# Phospholipid-transporting ATPase (ATP9B), Gallus gallus

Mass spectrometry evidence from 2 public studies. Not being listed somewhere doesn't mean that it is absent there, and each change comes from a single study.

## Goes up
• chondrogenic micromass cultures from chicken embryonic limb bud chondroprogenitor cells; day 15 vs day 1 of chondrogenic culture: 2.2-fold (n=3)
• chondrogenic micromass cultures from chicken embryonic limb bud chondroprogenitor cells; day 6 vs day 1 of chondrogenic culture: 1.9-fold (n=3)

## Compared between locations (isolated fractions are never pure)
• Gallus gallus embryo cells; migrasomes (collagen) vs cell body: 2.1-fold higher (n=3)